**Protein abundance in mouse oocytes at postnatal day 2 (rows 1–242 of 5827)**

Oocytes were isolated from the ovaries of mice two days after birth and their proteins were measured by label-free data-independent acquisition mass spectrometry. At this age most oocytes are still breaking out of germ-cell cysts and being enclosed in primordial follicles, before the long growth phase that builds up the egg's store of maternal proteins.

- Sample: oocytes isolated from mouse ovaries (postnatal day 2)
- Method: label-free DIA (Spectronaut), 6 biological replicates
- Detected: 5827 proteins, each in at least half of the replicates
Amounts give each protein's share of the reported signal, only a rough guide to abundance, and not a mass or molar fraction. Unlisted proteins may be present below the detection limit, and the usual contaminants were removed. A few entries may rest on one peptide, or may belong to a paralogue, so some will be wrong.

symbol	protein_id	protein_name	abundance (ppm)	seen_in
Actb	P60710	Actin, cytoplasmic 1	33000	6/6
H2bc7/H2bc9/H2bc4/…	P10853	Histone H2B type 1-F/J/L	26000	6/6
Eef1a1	P10126	Elongation factor 1-alpha 1	20000	6/6
Hsp90ab1	P11499	Heat shock protein HSP 90-beta	15000	6/6
Actbl2	Q8BFZ3	Beta-actin-like protein 2	11000	6/6
H2ac4/H2ac6/H2ac7/…	C0HKE1	Histone H2A type 1-B	9900	6/6
H3-5/H3c1/H3c2/…	P02301	Histone H3.3C	8500	6/6
Prdx1	P35700	Peroxiredoxin-1	7900	6/6
Atp5f1b	P56480	ATP synthase F(1) complex catalytic subunit beta, mitochondrial	7600	6/6
Ppia	P17742	Peptidyl-prolyl cis-trans isomerase A	7000	6/6
Hspa8	P63017	Heat shock cognate 71 kDa protein	6900	6/6
Hsp90aa1	P07901	Heat shock protein HSP 90-alpha	6400	6/6
Uchl1	Q9R0P9	Ubiquitin carboxyl-terminal hydrolase isozyme L1	6100	6/6
Atp5f1a	Q03265	ATP synthase F(1) complex subunit alpha, mitochondrial	5700	6/6
Hspd1	P63038	60 kDa heat shock protein, mitochondrial	5300	6/6
H4c1	P62806	Histone H4	4800	6/6
Tuba4a	P68368	Tubulin alpha-4A chain	4600	6/6
Rpsa	P14206	Small ribosomal subunit protein uS2	4500	6/6
Cox4i1	P19783	Cytochrome c oxidase subunit 4 isoform 1, mitochondrial	3900	6/6
Hspe1	Q64433	10 kDa heat shock protein, mitochondrial	3600	6/6
Actg1	P63260	Actin, cytoplasmic 2	3600	6/6
Ldhb	P16125	L-lactate dehydrogenase B chain	3500	6/6
Ywhaz	P63101	14-3-3 protein zeta/delta	3300	6/6
Rps25	P62852	Small ribosomal subunit protein eS25	3300	6/6
Pkm	P52480	Pyruvate kinase PKM	3300	6/6
Tubb4b	P68372	Tubulin beta-4B chain	3100	6/6
Rps4x	P62702	Small ribosomal subunit protein eS4	3100	6/6
Cct3	P80318	T-complex protein 1 subunit gamma	3000	6/6
Eif4a2	P10630	Eukaryotic initiation factor 4A-II	3000	6/6
Anxa7	Q07076	Annexin A7	3000	6/6
Eef2	P58252	Elongation factor 2	3000	6/6
Padi6	Q8K3V4	Inactive protein-arginine deiminase type-6	2900	6/6
Eftud2	O08810	116 kDa U5 small nuclear ribonucleoprotein component	2800	6/6
Park7	Q99LX0	Parkinson disease protein 7 homolog	2700	6/6
Slc25a5	P51881	ADP/ATP translocase 2	2700	6/6
Ncl	P09405	Nucleolin	2700	6/6
Tmsb10	Q6ZWY8	Thymosin beta-10	2700	6/6
Idh3a	Q9D6R2	Isocitrate dehydrogenase [NAD] subunit alpha, mitochondrial	2600	6/6
Cfl1	P18760	Cofilin-1	2600	6/6
Ddx6	P54823	Probable ATP-dependent RNA helicase DDX6	2500	6/6
Acat1	Q8QZT1	Acetyl-CoA acetyltransferase, mitochondrial	2500	6/6
Hsp90b1	P08113	Endoplasmin	2400	6/6
Cct5	P80316	T-complex protein 1 subunit epsilon	2300	6/6
Rpl8	P62918	Large ribosomal subunit protein uL2	2300	6/6
Rps11	P62281	Small ribosomal subunit protein uS17	2300	6/6
Vdac3	Q60931	Non-selective voltage-gated ion channel VDAC3	2300	6/6
Hspa1a	Q61696	Heat shock 70 kDa protein 1A	2200	6/6
Ptbp2	Q91Z31	Polypyrimidine tract-binding protein 2	2200	6/6
Pabpc1	P29341	Polyadenylate-binding protein 1	2200	6/6
Slc25a3	Q8VEM8	Solute carrier family 25 member 3	2100	6/6
Vcp	Q01853	Transitional endoplasmic reticulum ATPase	2100	6/6
Cox5a	P12787	Cytochrome c oxidase subunit 5A, mitochondrial	2100	6/6
Rps3a	P97351	Small ribosomal subunit protein eS1	2100	6/6
Tcp1	P11983	T-complex protein 1 subunit alpha	2100	6/6
Telo2	Q9DC40	Telomere length regulation protein TEL2 homolog	2100	6/6
Rack1	P68040	Small ribosomal subunit protein RACK1	2100	6/6
Hnrnpc	Q9Z204	Heterogeneous nuclear ribonucleoproteins C1/C2	2100	6/6
Rps13	P62301	Small ribosomal subunit protein uS15	2000	6/6
Calm1/Calm2/Calm3	P0DP26	Calmodulin-1	2000	6/6
Gan	Q8CA72	Gigaxonin	2000	6/6
Rps16	P14131	Small ribosomal subunit protein uS9	2000	6/6
Hspa9	P38647	Stress-70 protein, mitochondrial	2000	6/6
Rpl23	P62830	Large ribosomal subunit protein uL14	2000	6/6
Eef1g	Q9D8N0	Elongation factor 1-gamma	1900	6/6
Slc25a31	Q3V132	ADP/ATP translocase 4	1900	6/6
Hnrnpa1	P49312	Heterogeneous nuclear ribonucleoprotein A1	1900	6/6
Pcbp2	Q61990	Poly(rC)-binding protein 2	1900	6/6
Ndufa4	Q62425	Cytochrome c oxidase subunit NDUFA4	1900	6/6
Tuba1b	P05213	Tubulin alpha-1B chain	1900	6/6
Dpysl5	Q9EQF6	Dihydropyrimidinase-related protein 5	1800	4/6
Cct7	P80313	T-complex protein 1 subunit eta	1800	6/6
Rps5	P97461	Small ribosomal subunit protein uS7	1800	6/6
Tuba3a	P05214	Tubulin alpha-3 chain	1800	6/6
Hspa5	P20029	Endoplasmic reticulum chaperone BiP	1800	6/6
Rpl11	Q9CXW4	Large ribosomal subunit protein uL5	1800	6/6
Mdh2	P08249	Malate dehydrogenase, mitochondrial	1700	6/6
Rps3	P62908	Small ribosomal subunit protein uS3	1700	6/6
Nudc	O35685	Nuclear migration protein nudC	1700	6/6
Cct4	P80315	T-complex protein 1 subunit delta	1700	6/6
Rab1b	Q9D1G1	Ras-related protein Rab-1B	1700	6/6
Hnrnpk	B2M1R6	Heterogeneous nuclear ribonucleoprotein K	1700	6/6
Gdpd1	Q9CRY7	Lysophospholipase D GDPD1	1700	6/6
Rpl13	P47963	Large ribosomal subunit protein eL13	1700	6/6
Eif4a1	P60843	Eukaryotic initiation factor 4A-I	1700	6/6
Cox6c	Q9CPQ1	Cytochrome c oxidase subunit 6C	1700	6/6
Lsm14b	Q8CGC4	Protein LSM14 homolog B	1700	6/6
Uqcrc1	Q9CZ13	Cytochrome b-c1 complex subunit 1, mitochondrial	1600	6/6
Mvp	Q9EQK5	Major vault protein	1600	6/6
Tufm	Q8BFR5	Elongation factor Tu, mitochondrial	1600	6/6
Ttn	A2ASS6	Titin	1600	6/6
Hnrnpu	Q8VEK3	Heterogeneous nuclear ribonucleoprotein U	1500	6/6
Ran	P62827	GTP-binding nuclear protein Ran	1500	6/6
Ddx5	Q61656	Probable ATP-dependent RNA helicase DDX5	1500	6/6
Rplp0	P14869	Large ribosomal subunit protein uL10	1500	6/6
Hdac6	Q9Z2V5	Protein deacetylase HDAC6	1500	6/6
Rpl14	Q9CR57	Large ribosomal subunit protein eL14	1400	6/6
Kiss1	Q6Y4S4	Metastasis-suppressor KiSS-1	1400	6/6
Rpl30	P62889	Large ribosomal subunit protein eL30	1400	6/6
Ogdh	Q60597	2-oxoglutarate dehydrogenase complex component E1	1400	6/6
Rps23	P62267	Small ribosomal subunit protein uS12	1400	6/6
Edrf1	Q6GQV7	Erythroid differentiation-related factor 1	1400	6/6
Rps7	P62082	Small ribosomal subunit protein eS7	1400	6/6
Pebp1	P70296	Phosphatidylethanolamine-binding protein 1	1400	6/6
Rps9	Q6ZWN5	Small ribosomal subunit protein uS4	1400	6/6
Rpl18	P35980	Large ribosomal subunit protein eL18	1400	6/6
Rps8	P62242	Small ribosomal subunit protein eS8	1400	6/6
Gapdh	P16858	Glyceraldehyde-3-phosphate dehydrogenase	1400	6/6
Rpl6	P47911	Large ribosomal subunit protein eL6	1400	6/6
Sfpq	Q8VIJ6	Splicing factor, proline- and glutamine-rich	1400	6/6
Gnl1	P36916	Guanine nucleotide-binding protein-like 1	1300	6/6
Rps2	P25444	Small ribosomal subunit protein uS5	1300	6/6
Phb1	P67778	Prohibitin 1	1300	6/6
Npm1	Q61937	Nucleophosmin	1300	6/6
Cux1	H3BKT0	Protein CASP	1300	6/6
Gdi2	Q61598	Rab GDP dissociation inhibitor beta	1300	6/6
Uba1	Q02053	Ubiquitin-like modifier-activating enzyme 1	1300	6/6
Ywhae	P62259	14-3-3 protein epsilon	1300	6/6
Csl	Q80X68	Citrate synthase	1300	6/6
Eif5a	P63242	Eukaryotic translation initiation factor 5A-1	1300	6/6
Rps27	Q6ZWU9	Small ribosomal subunit protein eS27	1300	6/6
Rpl12	P35979	Large ribosomal subunit protein uL11	1300	6/6
Rps12	P63323	Small ribosomal subunit protein eS12	1200	6/6
Nipsnap2	Q7TMG8	Glioblastoma amplified sequence	1200	6/6
Pdia6	Q922R8	Protein disulfide-isomerase A6	1200	6/6
Rpl36a	P83882	Large ribosomal subunit protein eL42	1200	6/6
Eif4a3	Q91VC3	Eukaryotic initiation factor 4A-III	1200	6/6
Mtco2	P00405	Cytochrome c oxidase subunit 2	1200	6/6
Calr	P14211	Calreticulin	1200	6/6
Vdac2	Q60930	Non-selective voltage-gated ion channel VDAC2	1200	6/6
Rpl10l	P86048	Large ribosomal subunit protein uL16-like	1200	6/6
Cct8	P42932	T-complex protein 1 subunit theta	1200	6/6
Nono	Q99K48	Non-POU domain-containing octamer-binding protein	1200	6/6
Ahcy	P50247	Adenosylhomocysteinase	1200	6/6
Hnrnpf	Q9Z2X1	Heterogeneous nuclear ribonucleoprotein F	1200	6/6
Rps18	P62270	Small ribosomal subunit protein uS13	1200	6/6
Pdcd5	P56812	Programmed cell death protein 5	1200	6/6
Pdia3	P27773	Protein disulfide-isomerase A3	1100	6/6
Ptges3	Q9R0Q7	Prostaglandin E synthase 3	1100	6/6
Atp5mf	P56135	ATP synthase F(0) complex subunit f, mitochondrial	1100	6/6
Rps15a	P62245	Small ribosomal subunit protein uS8	1100	6/6
Rpl28	P41105	Large ribosomal subunit protein eL28	1100	6/6
Akr1b1	P45376	Aldo-keto reductase family 1 member B1	1100	6/6
Rpl38	Q9JJI8	Large ribosomal subunit protein eL38	1100	6/6
Hspa4	Q3U2G2	Heat shock 70 kDa protein 4	1100	6/6
Rpl3	P27659	Large ribosomal subunit protein uL3	1100	6/6
Cct6a	P80317	T-complex protein 1 subunit zeta	1100	6/6
Rpl22	P67984	Large ribosomal subunit protein eL22	1100	6/6
Aldh9a1	Q9JLJ2	4-trimethylaminobutyraldehyde dehydrogenase	1100	6/6
Rnpep	Q8VCT3	Aminopeptidase B	1100	6/6
Cct2	P80314	T-complex protein 1 subunit beta	1100	6/6
Anp32b	Q9EST5	Acidic leucine-rich nuclear phosphoprotein 32 family member B	1100	6/6
Arf1	P84078	ADP-ribosylation factor 1	1100	6/6
Rps20	P60867	Small ribosomal subunit protein uS10	1000	6/6
Tgm2	P21981	Protein-glutamine gamma-glutamyltransferase 2	1000	6/6
Rps28	P62858	Small ribosomal subunit protein eS28	1000	6/6
Txnl1	Q8CDN6	Thioredoxin-like protein 1	1000	6/6
Ak4	Q9WUR9	Adenylate kinase 4, mitochondrial	1000	6/6
H2az1/H2az2	P0C0S6	Histone H2A.Z	1000	6/6
Phb2	O35129	Prohibitin-2	1000	6/6
Eprs1	Q8CGC7	Bifunctional glutamate/proline--tRNA ligase	1000	6/6
Psmc2	P46471	26S proteasome regulatory subunit 7	1000	6/6
Rpl7	P14148	Large ribosomal subunit protein uL30	1000	6/6
Ywhaq	P68254	14-3-3 protein theta	1000	6/6
Srsf4	Q542V3	Serine/arginine-rich-splicing factor 4	990	6/6
Rpl35	Q6ZWV7	Large ribosomal subunit protein uL29	980	6/6
Ranbp1	P34022	Ran-specific GTPase-activating protein	980	6/6
Eef1d	P57776	Elongation factor 1-delta	970	6/6
H2bc1	P70696	Histone H2B type 1-A	970	6/6
Ndufs1	Q91VD9	NADH-ubiquinone oxidoreductase 75 kDa subunit, mitochondrial	960	6/6
Hadhb	Q99JY0	Trifunctional enzyme subunit beta, mitochondrial	950	6/6
Has1	Q61647	Hyaluronan synthase 1	950	6/6
St13	Q99L47	Hsc70-interacting protein	950	6/6
Taldo1	Q93092	Transaldolase	950	6/6
Rpl10a	A0A3B2WBL1	Ribosomal protein	940	6/6
Eef1a2	P62631	Elongation factor 1-alpha 2	940	6/6
G3bp2	P97379	Ras GTPase-activating protein-binding protein 2	940	6/6
Cox6b1	P56391	Cytochrome c oxidase subunit 6B1	940	6/6
Cand1	Q6ZQ38	Cullin-associated NEDD8-dissociated protein 1	930	6/6
Stip1	Q60864	Stress-induced-phosphoprotein 1	910	6/6
Rpl4	Q9D8E6	Large ribosomal subunit protein uL4	910	6/6
Dars1	Q922B2	Aspartate--tRNA ligase, cytoplasmic	910	6/6
Pafah1b2	Q61206	Platelet-activating factor acetylhydrolase IB subunit alpha2	900	6/6
Rpl31	P62900	Large ribosomal subunit protein eL31	900	6/6
Hnrnpm	Q9D0E1	Heterogeneous nuclear ribonucleoprotein M	900	6/6
Canx	P35564	Calnexin	890	6/6
Klhl15	A2AAX3	Kelch-like protein 15	890	6/6
Idh3g	P70404	Isocitrate dehydrogenase [NAD] subunit gamma 1, mitochondrial	890	6/6
Sdha	Q8K2B3	Succinate dehydrogenase [ubiquinone] flavoprotein subunit, mitochondrial	890	6/6
Rpl13a	P19253	Large ribosomal subunit protein uL13	880	6/6
Vapa	Q9WV55	Vesicle-associated membrane protein-associated protein A	880	6/6
Ndufa13	Q9ERS2	NADH dehydrogenase [ubiquinone] 1 alpha subcomplex subunit 13	870	6/6
Cyc1	Q9D0M3	Cytochrome c1, heme protein, mitochondrial	870	6/6
Dynll1	P63168	Dynein light chain 1, cytoplasmic	870	6/6
Pcbp1	P60335	Poly(rC)-binding protein 1	860	6/6
Adss2	P46664	Adenylosuccinate synthetase isozyme 2	860	6/6
Uqcrh	P99028	Cytochrome b-c1 complex subunit 6, mitochondrial	840	6/6
Ywhah	P68510	14-3-3 protein eta	830	6/6
Ube2v1	Q9CZY3	Ubiquitin-conjugating enzyme E2 variant 1	830	6/6
Vps35	Q9EQH3	Vacuolar protein sorting-associated protein 35	820	6/6
Rac1	P63001	Ras-related C3 botulinum toxin substrate 1	820	6/6
Ybx2	B2RUF0	Y box protein 2	820	6/6
Pgk1	P09411	Phosphoglycerate kinase 1	800	6/6
Rps29	P62274	Small ribosomal subunit protein uS14	790	6/6
Ddx39b	Q9Z1N5	Spliceosome RNA helicase Ddx39b	790	6/6
Cltc	Q68FD5	Clathrin heavy chain 1	790	6/6
Eno1	P17182	Alpha-enolase	790	6/6
Supt16	G3X956	FACT complex subunit	790	6/6
Hnrnph2	P70333	Heterogeneous nuclear ribonucleoprotein H2	780	6/6
Hnrnpl	Q8R081	Heterogeneous nuclear ribonucleoprotein L	780	6/6
Uqcrc2	Q9DB77	Cytochrome b-c1 complex subunit 2, mitochondrial	780	6/6
Cmpk1	Q9DBP5	UMP-CMP kinase	780	6/6
Aifm1	Q9Z0X1	Apoptosis-inducing factor 1, mitochondrial	780	6/6
Rab14	Q91V41	Ras-related protein Rab-14	770	6/6
Atp5pd	Q9DCX2	ATP synthase peripheral stalk subunit d, mitochondrial	770	6/6
Rpl34	Q9D1R9	Large ribosomal subunit protein eL34	770	6/6
Chchd2	Q9D1L0	Coiled-coil-helix-coiled-coil-helix domain-containing protein 2	760	6/6
Nsfl1c	Q9CZ44	NSFL1 cofactor p47	760	6/6
Dut	Q9CQ43	Deoxyuridine 5'-triphosphate nucleotidohydrolase	760	6/6
Dlat	Q8BMF4	Dihydrolipoyllysine-residue acetyltransferase component of pyruvate dehydrogenase complex, mitochondrial	760	6/6
Immt	Q8CAQ8	MICOS complex subunit Mic60	750	6/6
Hnrnpa3	Q8BG05	Heterogeneous nuclear ribonucleoprotein A3	750	6/6
Hspa1l	P16627	Heat shock 70 kDa protein 1-like	750	6/6
Cfl2	P45591	Cofilin-2	750	6/6
Rab11b	P46638	Ras-related protein Rab-11B	750	6/6
Fubp1	A0A0G2JGW9	Far upstream element-binding protein 1	750	6/6
P4hb	P09103	Protein disulfide-isomerase	750	6/6
Nedd8	P29595	Ubiquitin-like protein NEDD8	740	6/6
Copa	Q8CIE6	Coatomer subunit alpha	740	6/6
Pdha1	P35486	Pyruvate dehydrogenase E1 component subunit alpha, somatic form, mitochondrial	740	6/6
Immp2l	Q8BPT6	Mitochondrial inner membrane protease subunit 2	740	6/6
Rpn1	Q91YQ5	Dolichyl-diphosphooligosaccharide--protein glycosyltransferase subunit 1	740	6/6
Sf3b3	Q921M3	Splicing factor 3B subunit 3	730	6/6
Marcksl1	P28667	MARCKS-related protein	730	6/6
Btf3l4	Q9CQH7	Transcription factor BTF3 homolog 4	730	6/6
Hsph1	Q61699	Heat shock protein 105 kDa	720	6/6
Macroh2a1	Q9QZQ8	Core histone macro-H2A.1	720	6/6
Hars1	Q61035	Histidine--tRNA ligase, cytoplasmic	710	6/6
Aco2	Q99KI0	Aconitate hydratase, mitochondrial	710	6/6
Dppa3	Q8QZY3	Developmental pluripotency-associated protein 3	710	6/6
Rpl18a	P62717	Large ribosomal subunit protein eL20	710	6/6
Ddx1	Q91VR5	ATP-dependent RNA helicase DDX1	710	6/6
Ruvbl2	Q9WTM5	RuvB-like 2	700	6/6

Cytoskeletal, translation and chaperone proteins dominate the top of the list, along with abundant core histones. Uchl1 and Padi6, a component of the oocyte subcortical maternal complex, already rank among the most abundant proteins. Oocytes at this age are small and embedded among somatic pre-granulosa cells, so some somatic material may be present.